Human embryonic stem cell-derived hepatic progenitors: HNF4A DNA-binding domain deletion versus wild type at day 9 (rows 1–197 of 1184)

HNF4A is a nuclear receptor transcription factor that is essential for hepatocyte specification. Deleting exon 2 by CRISPR removes its DNA-binding domain. In this line the truncated protein stayed in the cytoplasm, and the cells failed to become AFP-positive hepatoblasts. Mutant and wild-type clones were compared at day 9 of hepatic differentiation.

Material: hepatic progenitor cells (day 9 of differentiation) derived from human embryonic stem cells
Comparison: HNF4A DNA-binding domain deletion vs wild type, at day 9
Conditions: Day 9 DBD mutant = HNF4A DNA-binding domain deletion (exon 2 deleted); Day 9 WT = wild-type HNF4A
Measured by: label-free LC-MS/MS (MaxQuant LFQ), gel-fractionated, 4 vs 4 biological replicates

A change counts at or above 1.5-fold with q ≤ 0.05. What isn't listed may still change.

Of 3254 proteins compared, 523 were higher and 661 lower in “Day 9 DBD mutant” than in “Day 9 WT”.

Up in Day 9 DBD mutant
symbol	factor	replicates_agreeing
UGT3A2	18×	4/4
ASNS	16×	4/4
EPB41L1	14×	4/4
GTF2I	14×	4/4
KIF1A	11×	4/4
ITGA2	10×	4/4
MYO1C	9.8×	4/4
BCL9	9.8×	4/4
CRMP1	7.8×	4/4
HMGA2	7.3×	4/4
PDCD4	4.8×	4/4
GLIPR2	4.4×	4/4
POP1	4.2×	4/4
PTPN14	4.2×	4/4
TUBB3	4.2×	4/4
GLG1	4×	4/4
CSRP2	3.9×	4/4
ABRACL	3.7×	4/4
CARMIL1	3.7×	4/4
PLS1	3.6×	4/4
DNMBP	3.6×	4/4
PGM2L1	3.5×	4/4
PAPSS1	3.5×	4/4
BASP1	3.5×	4/4
CCND2	3.4×	4/4
NEDD4L	3.4×	4/4
TCP1	3.4×	4/4
CKB	3.4×	4/4
UCHL1	3.4×	4/4
ATP11C	3.3×	4/4
FMNL2	3.3×	4/4
CCT6A	3.3×	4/4
BCR	3.2×	4/4
UGT3A1	3.2×	4/4
DIS3	3.2×	4/4
CCT4	3.1×	4/4
CCT7	3.1×	4/4
EPB41L2	3.1×	4/4
TAGLN2	3.1×	4/4
TUBB2B	3×	4/4
RNF40	3×	4/4
OPLAH	3×	4/4
NUDT4	3×	4/4
TP53I11	3×	4/4
SUMO2	2.9×	4/4
PARP1	2.9×	4/4
CCAR2	2.8×	4/4
ABCC4	2.8×	4/4
RABL6	2.8×	4/4

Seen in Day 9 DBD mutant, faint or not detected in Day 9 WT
symbol	replicates_detected
LRWD1	4/4
GPX2	4/4
RTN1	4/4
SLC1A5	4/4
SSBP3/SSBP2/SSBP4	4/4
FOXK1	4/4
RAB3B	4/4
NADSYN1	4/4
KIF5C	4/4
LHFPL2	4/4
TPPP3	4/4
HSF1	4/4
CLVS2	4/4
DAPK1	4/4
DLG3	4/4
CYFIP2	4/4
STRN	4/4
CASKIN2	4/4
CMTM4	4/4
GALC	4/4
PHACTR4	4/4
PRKAA1	4/4
ZMYM2	4/4
WBP2	4/4
SETDB1	4/4
VPS33A	4/4
BCL10	4/4
NHERF2	4/4
GPD1L	4/4
GPR55	4/4
FBXL18	4/4
BICRA	4/4
MOCS3	4/4
C6orf132	4/4
VPS45	4/4
PRCC	4/4
ZFP36L2	4/4
CHMP1B	4/4
CHD1L	4/4
MFSD6	4/4
Mgu	4/4
MAP2	4/4
EYA3	4/4
DSC2/DSC3	4/4
SNX18	4/4
PDPK1/PDPK2P	4/4
POLR3C	4/4
DTNA	4/4
WDHD1	4/4

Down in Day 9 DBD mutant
gene	factor	replicates_agreeing
LRP2	2800×	3/3
HMGCS2	210×	2/2
ANXA1	89×	4/4
GLDC	80×	3/3
AKR1D1	55×	2/2
LCP1	34×	4/4
PC	33×	4/4
HMOX1	24×	4/4
HSPG2	23×	4/4
FN1	19×	4/4
PCK2	14×	3/3
ACOX1	14×	4/4
HMGCS1	14×	4/4
HSD17B11	12×	3/3
FKBP11	12×	4/4
PALM2AKAP2	10×	2/2
ACOT1/ACOT2	9.4×	4/4
MSMO1	9.3×	2/2
SLC39A14	9.2×	4/4
HSDL2	9×	4/4
B4GALT4	8.4×	3/3
GATM	8.3×	4/4
P4HA1	8.2×	4/4
GLUD1	8.2×	4/4
REEP6	7.7×	4/4
DYSF	7.5×	4/4
CAT	7.3×	4/4
AKAP1	6.4×	2/2
GLUD2	6.2×	2/2
ALDOC	6.2×	4/4
ECI2	5.7×	4/4
DHCR24	5.6×	3/3
PLIN2	5.5×	4/4
ACAA1	5.4×	4/4
EPHX2	5.3×	4/4
HLA-A	5.3×	4/4
LAMA5	5.3×	4/4
ABCB10	5.3×	4/4
CYP51A1	5.1×	4/4
ISCA1	5.1×	4/4
COLGALT1	5×	4/4
S100A14	5×	4/4
LGALS3	5×	4/4
LAMB2	4.7×	3/3
AMACR	4.5×	3/3
MFGE8	4.5×	4/4
CRAT	4.5×	2/2
LRP1	4.4×	4/4
ALDH5A1	4.4×	3/3

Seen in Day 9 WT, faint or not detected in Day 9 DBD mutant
gene	replicates_detected
IGSF1	4/4
ANPEP	4/4
SULT1A3	4/4
PDZK1/PDZK1P1	4/4
STOM	4/4
CUBN	4/4
VIL1	4/4
FTCD	4/4
FAM151A	4/4
AGMAT	4/4
KANK4	4/4
EGFR	4/4
SQLE	4/4
CA4	4/4
GPD1	4/4
CTSL	4/4
NID1	4/4
YIPF2	4/4
ECHDC2	4/4
MAOB	4/4
DHRS11	4/4
BDH1	4/4
DAB2	4/4
SIDT2	4/4
SIAE	4/4
PCDH7	4/4
SLC16A2	4/4
C2orf72	4/4
CDH1	4/4
SUSD2	4/4
TMT1A	4/4
DECR2	4/4
HSD17B2	4/4
PDGFRA	4/4
SLCO2B1	4/4
DPEP1	4/4
CHDH	4/4
ACSL1	4/4
SULT1A1/SULT1A2	4/4
MPP1	4/4
SLC2A5	4/4
HLA-C	4/4
RAB31	4/4
ACOX2	4/4
SGPP1	4/4
DDC	4/4
FBLN1	4/4
CARS2	4/4
DOP1B	4/4
EFHD1	4/4

Hepatic and metabolic enzymes are lower in the mutant, including HMGCS2, glycine dehydrogenase, pyruvate carboxylase, PCK2, GLUD1 and catalase. The endodermal brush-border proteins cubilin and villin-1 were not detected in the mutant. Neuronal proteins rise instead (UCHL1, TUBB3, CRMP1, KIF1A, BASP1), suggesting a drift toward other lineages; mutant and control are each a single clone.